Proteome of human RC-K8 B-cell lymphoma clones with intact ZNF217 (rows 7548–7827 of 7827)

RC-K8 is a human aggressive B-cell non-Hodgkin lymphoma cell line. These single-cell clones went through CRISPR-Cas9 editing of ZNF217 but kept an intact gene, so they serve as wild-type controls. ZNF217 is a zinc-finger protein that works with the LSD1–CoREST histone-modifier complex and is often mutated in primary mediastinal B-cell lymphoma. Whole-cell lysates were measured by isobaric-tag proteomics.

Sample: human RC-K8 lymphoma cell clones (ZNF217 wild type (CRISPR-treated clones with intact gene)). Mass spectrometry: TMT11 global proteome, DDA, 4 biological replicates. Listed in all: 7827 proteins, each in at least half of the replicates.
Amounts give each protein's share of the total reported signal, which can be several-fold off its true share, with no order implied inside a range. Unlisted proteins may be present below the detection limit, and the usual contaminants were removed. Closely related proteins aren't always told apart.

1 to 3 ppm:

| Gene | Name |
| --- | --- |
| ABCC5 | ATP-binding cassette sub-family C member 5 |
| ABCD4 | Lysosomal cobalamin transporter ABCD4 |
| ACAD11 | Acyl-CoA dehydrogenase family member 11 |
| AJM1 | Apical junction component 1 homolog |
| AMT | Aminomethyltransferase |
| ANKRD13D | Ankyrin repeat domain-containing protein 13D |
| ANKRD26 | Ankyrin repeat domain-containing protein 26 |
| ARLN | Sarcoplasmic/endoplasmic reticulum calcium ATPase regulator ARLN |
| ATG101 | Autophagy-related protein 101 |
| ATP6V1G2 | V-type proton ATPase subunit G 2 |
| ATRAID | All-trans retinoic acid-induced differentiation factor |
| ATXN1 | Ataxin-1 |
| AZI2 | 5-azacytidine-induced protein 2 |
| B4GALT3 | Beta-1,4-galactosyltransferase 3 |
| BATF3 | Basic leucine zipper transcriptional factor ATF-like 3 |
| BCL9 | B-cell CLL/lymphoma 9 protein |
| BCLAF3 | BCLAF1 and THRAP3 family member 3 |
| BRWD1 | Bromodomain and WD repeat-containing protein 1 |
| BRWD3 | Bromodomain and WD repeat-containing protein 3 |
| BSPRY | B box and SPRY domain-containing protein |
| BTD | Biotinidase |
| C4orf46 | Renal cancer differentiation gene 1 protein |
| C6orf47 | Uncharacterized protein C6orf47 |
| CAPRIN2 | Caprin-2 |
| CCDC120 | Coiled-coil domain-containing protein 120 |
| CCDC18 | Coiled-coil domain-containing protein 18 |
| CCDC34 | Coiled-coil domain-containing protein 34 |
| CCDC74A/CCDC74B | Coiled-coil domain-containing protein 74A |
| CDC42EP3 | Cdc42 effector protein 3 |
| CDKN2A | Tumor suppressor ARF |
| CENPA | Histone H3-like centromeric protein A |
| CERS5 | Ceramide synthase 5 |
| CHCHD7 | Coiled-coil-helix-coiled-coil-helix domain-containing protein 7 |
| CIITA | MHC class II transactivator |
| CLIP4 | CAP-Gly domain-containing linker protein 4 |
| CLN6 | Ceroid-lipofuscinosis neuronal protein 6 |
| COL1A2 | Collagen alpha-2(I) chain |
| COL9A2 | Collagen alpha-2(IX) chain |
| COX6A1 | Cytochrome c oxidase subunit 6A1, mitochondrial |
| CYP2U1 | Cytochrome P450 2U1 |
| DAGLA | Diacylglycerol lipase-alpha |
| DCLRE1A | DNA cross-link repair 1A protein |
| DENND2B | DENN domain-containing protein 2B |
| DGAT1 | Diacylglycerol O-acyltransferase 1 |
| DNAI7 | Dynein axonemal intermediate chain 7 |
| DNAJC24 | DnaJ homolog subfamily C member 24 |
| DOLK | Dolichol kinase |
| DONSON | Protein downstream neighbor of Son |
| DPY19L3 | Protein C-mannosyl-transferase DPY19L3 |
| DXO | Decapping and exoribonuclease protein |
| EFCAB7 | EF-hand calcium-binding domain-containing protein 7 |
| EPN2 | Epsin-2 |
| EPOP | Elongin BC and Polycomb repressive complex 2-associated protein |
| ERG28 | Ergosterol biosynthetic protein 28 homolog |
| EVI5 | Ecotropic viral integration site 5 protein homolog |
| EYA2 | Protein phosphatase EYA2 |
| FAM118A | Protein FAM118A |
| FAM156A | Protein FAM156A/FAM156B |
| FAM184B | Protein FAM184B |
| FAM219A | Protein FAM219A |
| FAM234B | Protein FAM234B |
| FASTK | Fas-activated serine/threonine kinase |
| FBXW7 | F-box/WD repeat-containing protein 7 |
| FCHO2 | F-BAR domain only protein 2 |
| FZD3 | Frizzled-3 |
| GKAP1 | G kinase-anchoring protein 1 |
| GPD2 | Glycerol-3-phosphate dehydrogenase, mitochondrial |
| GPSM2 | G-protein-signaling modulator 2 |
| GRHL1 | Grainyhead-like protein 1 homolog |
| GRK3 | G protein-coupled receptor kinase 3 |
| GSTA3/GSTA2/GSTA1 | Glutathione S-transferase A3 |
| HEATR5A | HEAT repeat-containing protein 5A |
| HECW1 | E3 ubiquitin-protein ligase HECW1 |
| HIPK1 | Homeodomain-interacting protein kinase 1 |
| HIVEP3 | Transcription factor HIVEP3 |
| HTD2 | Hydroxyacyl-thioester dehydratase type 2, mitochondrial |
| IFI44L | Interferon-induced protein 44-like |
| IFT122 | Intraflagellar transport protein 122 homolog |
| IFT43 | Intraflagellar transport protein 43 homolog |
| IFT46 | Intraflagellar transport protein 46 homolog |
| IL1RAP | Interleukin-1 receptor accessory protein |
| ING2 | Inhibitor of growth protein 2 |
| INPP5K | Inositol polyphosphate 5-phosphatase K |
| JARID2 | Protein Jumonji |
| JCHAIN | Immunoglobulin J chain |
| KIAA0232 | Uncharacterized protein KIAA0232 |
| KIAA1328 | Protein hinderin |
| KIF13A | Kinesin-like protein KIF13A |
| KIF16B | Kinesin-like protein KIF16B |
| KIF1B | Kinesin-like protein KIF1B |
| KLHL42 | Kelch-like protein 42 |
| KRBA1 | Protein KRBA1 |
| LHFPL6 | LHFPL tetraspan subfamily member 6 protein |
| LOC114841035 | Uncharacterized protein |
| LRP5 | Low-density lipoprotein receptor-related protein 5 |
| LSM11 | U7 snRNA-associated Sm-like protein LSm11 |
| LYRM1 | LYR motif-containing protein 1 |
| MAGI2 | Membrane-associated guanylate kinase, WW and PDZ domain-containing protein 2 |
| MAPRE3 | Microtubule-associated protein RP/EB family member 3 |
| MAPT | Microtubule-associated protein tau |
| MEGF8 | Multiple epidermal growth factor-like domains protein 8 |
| MFSD1 | Lysosomal dipeptide transporter MFSD1 |
| MIER2 | Mesoderm induction early response protein 2 |
| MIGA1 | Mitoguardin 1 |
| MIIP | Migration and invasion-inhibitory protein |
| MISP3 | Uncharacterized protein MISP3 |
| MORC4 | MORC family CW-type zinc finger protein 4 |
| MOSPD3 | Motile sperm domain-containing protein 3 |
| MTRF1L | Peptide chain release factor 1-like, mitochondrial |
| MX2/MX1 | Interferon-induced GTP-binding protein Mx2 |
| MYC | Myc proto-oncogene protein |
| MZF1 | Myeloid zinc finger 1 |
| NAAA | N-acylethanolamine-hydrolyzing acid amidase |
| NAV1 | Neuron navigator 1 |
| NIBAN3 | Protein Niban 3 |
| ORAI2 | Protein orai-2 |
| OTULINL | Inactive ubiquitin thioesterase OTULINL |
| PCGF6 | Polycomb group RING finger protein 6 |
| PEX16 | Peroxisomal membrane protein PEX16 |
| PHF13 | PHD finger protein 13 |
| PIK3AP1 | Phosphoinositide 3-kinase adapter protein 1 |
| PLEKHA3 | Pleckstrin homology domain-containing family A member 3 |
| PLXNB1 | Plexin-B1 |
| POLGARF | POLG alternative reading frame |
| POLM | DNA-directed DNA/RNA polymerase mu |
| PPARGC1B | Peroxisome proliferator-activated receptor gamma coactivator 1-beta |
| PPM1D | Protein phosphatase 1D |
| PPM1E | Protein phosphatase 1E |
| PPP1R15B | Protein phosphatase 1 regulatory subunit 15B |
| PPP1R3E | Protein phosphatase 1 regulatory subunit 3E |
| PRDM11 | PR domain-containing protein 11 |
| PRICKLE3 | Prickle planar cell polarity protein 3 |
| PTDSS1 | Phosphatidylserine synthase 1 |
| RAB11FIP2 | Rab11 family-interacting protein 2 |
| RAB11FIP3 | Rab11 family-interacting protein 3 |
| RAB5IF | GEL complex subunit OPTI |
| RHBDD3 | Rhomboid domain-containing protein 3 |
| RPGRIP1L | Protein fantom |
| SASH1 | SAM and SH3 domain-containing protein 1 |
| SBF2 | Myotubularin-related protein 13 |
| SETD5 | Histone-lysine N-methyltransferase SETD5 |
| SFT2D2 | Vesicle transport protein SFT2B |
| SFXN5 | Sideroflexin-5 |
| SIVA1 | Apoptosis regulatory protein Siva |
| SKAP2 | Src kinase-associated phosphoprotein 2 |
| SLC11A2 | Natural resistance-associated macrophage protein 2 |
| SLC16A10 | Monocarboxylate transporter 10 |
| SLC18B1 | MFS-type transporter SLC18B1 |
| SLC28A3 | Solute carrier family 28 member 3 |
| SLC7A11 | Cystine/glutamate transporter |
| SLC7A7 | Y+L amino acid transporter 1 |
| SPN | Leukosialin |
| SREK1IP1 | Protein SREK1IP1 |
| SRGAP3 | SLIT-ROBO Rho GTPase-activating protein 3 |
| SSBP2 | Single-stranded DNA-binding protein 2 |
| SUFU | Suppressor of fused homolog |
| TAF1A | TATA box-binding protein-associated factor RNA polymerase I subunit A |
| TBC1D10C | Carabin |
| TBC1D2 | TBC1 domain family member 2A |
| TCF4 | Transcription factor 4 |
| TMC8 | Transmembrane channel-like protein 8 |
| TMEM11 | Transmembrane protein 11, mitochondrial |
| TMEM156 | Transmembrane protein 156 |
| TMEM17 | Transmembrane protein 17 |
| TMEM238 | Transmembrane protein 238 |
| TNFRSF21 | Tumor necrosis factor receptor superfamily member 21 |
| TNFRSF8 | Tumor necrosis factor receptor superfamily member 8 |
| TNNI2 | Troponin I, fast skeletal muscle |
| TRAK2 | Trafficking kinesin-binding protein 2 |
| TRAM2 | Translocating chain-associated membrane protein 2 |
| TRAPPC1 | Trafficking protein particle complex subunit 1 |
| TSGA10 | Testis-specific gene 10 protein |
| TSNARE1 | t-SNARE domain-containing protein 1 |
| TTC13 | Tetratricopeptide repeat protein 13 |
| TTC39B | Tetratricopeptide repeat protein 39B |
| TUBB1 | Tubulin beta-1 chain |
| TVP23B/TVP23C | Golgi apparatus membrane protein TVP23 homolog B |
| ULK4 | Serine/threonine-protein kinase ULK4 |
| UNC93B1 | Protein unc-93 homolog B1 |
| USP35 | Ubiquitin carboxyl-terminal hydrolase 35 |
| USP37 | Ubiquitin carboxyl-terminal hydrolase 37 |
| XBP1 | X-box-binding protein 1 |
| YIPF2 | Protein YIPF2 |
| YOD1 | Ubiquitin thioesterase OTU1 |
| ZNF274 | Neurotrophin receptor-interacting factor homolog |
| ZNF276 | Zinc finger protein 276 |
| ZNF337 | Zinc finger protein 337 |
| ZNF362 | Zinc finger protein 362 |
| ZNF446 | Zinc finger protein 446 |
| ZNF467 | Zinc finger protein 467 |
| ZNF589 | Zinc finger protein 589 |
| ZNF611 | Zinc finger protein 611 |
| ZNF616 | Zinc finger protein 616 |
| ZNF85 | Zinc finger protein 85 |
| ZSCAN30 | Zinc finger and SCAN domain-containing protein 30 |
| ZUP1 | Zinc finger-containing ubiquitin peptidase 1 |

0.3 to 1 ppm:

| Gene name | Description |
| --- | --- |
| ADGRB2 | Adhesion G protein-coupled receptor B2 |
| APBB3 | Amyloid-beta A4 precursor protein-binding family B member 3 |
| ARHGAP9 | Rho GTPase-activating protein 9 |
| ARHGEF17 | Rho guanine nucleotide exchange factor 17 |
| ASH1L | Histone-lysine N-methyltransferase ASH1L |
| ATF6B | Cyclic AMP-dependent transcription factor ATF-6 beta |
| AUNIP | Aurora kinase A- and ninein-interacting protein |
| BBS2 | BBSome complex member BBS2 |
| BHLHE40 | Class E basic helix-loop-helix protein 40 |
| BLZF1 | Golgin-45 |
| BRMS1L | Breast cancer metastasis-suppressor 1-like protein |
| C2orf68 | UPF0561 protein C2orf68 |
| CAV2 | Caveolin-2 |
| CCNY | Cyclin-Y |
| CDC25B | M-phase inducer phosphatase 2 |
| CLDN14 | Claudin-14 |
| CLVS1 | Clavesin-1 |
| CYTIP | Cytohesin-interacting protein |
| DSP | Desmoplakin |
| E2F3 | Transcription factor E2F3 |
| EOGT | EGF domain-specific O-linked N-acetylglucosamine transferase |
| FAM222B | Protein FAM222B |
| FANCB | Fanconi anemia group B protein |
| GAB1 | GRB2-associated-binding protein 1 |
| HDAC8 | Histone deacetylase 8 |
| HLA-DOB | HLA class II histocompatibility antigen, DO beta chain |
| IFNLR1 | Interferon lambda receptor 1 |
| INVS | Inversin |
| IRF1 | Interferon regulatory factor 1 |
| KANK2 | KN motif and ankyrin repeat domain-containing protein 2 |
| KATNIP | Katanin-interacting protein |
| KCNN1 | Small conductance calcium-activated potassium channel protein 1 |
| KDM7A | Lysine-specific demethylase 7A |
| KIF24 | Kinesin-like protein KIF24 |
| KIZ | Centrosomal protein kizuna |
| KRCC1 | Lysine-rich coiled-coil protein 1 |
| LINS1 | Protein Lines homolog 1 |
| LMBR1 | Limb region 1 protein homolog |
| LOC728743 | C2H2-type domain-containing protein |
| LYSMD1 | LysM and putative peptidoglycan-binding domain-containing protein 1 |
| LZTS2 | Leucine zipper putative tumor suppressor 2 |
| MACIR | Macrophage immunometabolism regulator |
| MINDY4 | Probable ubiquitin carboxyl-terminal hydrolase MINDY-4 |
| MTCL3 | Microtubule cross-linking factor 3 |
| PHLPP1 | PH domain leucine-rich repeat-containing protein phosphatase 1 |
| PPM1M | Protein phosphatase 1M |
| PPP1R26 | Protein phosphatase 1 regulatory subunit 26 |
| RIN2 | Ras and Rab interactor 2 |
| RNFT2 | E3 ubiquitin-protein ligase RNFT2 |
| SAP30 | Histone deacetylase complex subunit SAP30 |
| SCAND1 | SCAN domain-containing protein 1 |
| SMIM13 | Small integral membrane protein 13 |
| SPRED1 | Sprouty-related, EVH1 domain-containing protein 1 |
| STOML1 | Stomatin-like protein 1 |
| SYBU | Syntabulin |
| TCAF1 | TRPM8 channel-associated factor 1 |
| THAP3 | THAP domain-containing protein 3 |
| TMED3 | Transmembrane emp24 domain-containing protein 3 |
| TP53INP2 | Tumor protein p53-inducible nuclear protein 2 |
| TRAIP | E3 ubiquitin-protein ligase TRAIP |
| TRIB3 | Tribbles homolog 3 |
| TUBB6 | Tubulin beta-6 chain |
| UBXN11 | UBX domain-containing protein 11 |
| WDR17 | WD repeat-containing protein 17 |
| ZBTB38 | Zinc finger and BTB domain-containing protein 38 |
| ZKSCAN2 | Zinc finger protein with KRAB and SCAN domains 2 |
| ZNF444 | Zinc finger protein 444 |
| ZNF623 | Zinc finger protein 623 |
| ZNF775 | Zinc finger protein 775 |
| ZSCAN20 | Zinc finger and SCAN domain-containing protein 20 |
| ZYG11A | Protein zyg-11 homolog A |

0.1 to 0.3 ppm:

| Gene | Description |
| --- | --- |
| CASZ1 | Zinc finger protein castor homolog 1 |
| CMTM7 | CKLF-like MARVEL transmembrane domain-containing protein 7 |
| CRY2/CRY1 | Cryptochrome-2 |
| DEF8 | Differentially expressed in FDCP 8 homolog |
| EPPK1 | Epiplakin |
| NAB1 | NGFI-A-binding protein 1 |
| NCF4 | Neutrophil cytosol factor 4 |
| SDHAF1 | Succinate dehydrogenase assembly factor 1, mitochondrial |
| TMEM201 | Transmembrane protein 201 |
| TOGARAM1 | TOG array regulator of axonemal microtubules protein 1 |
| ZNF641 | Zinc finger protein 641 |

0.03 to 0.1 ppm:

| Gene | Protein name |
| --- | --- |
| METTL25 | Probable methyltransferase-like protein 25 |

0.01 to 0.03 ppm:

| Gene name | Protein name |
| --- | --- |
| HNRNPA1L2 | Heterogeneous nuclear ribonucleoprotein A1-like 2 |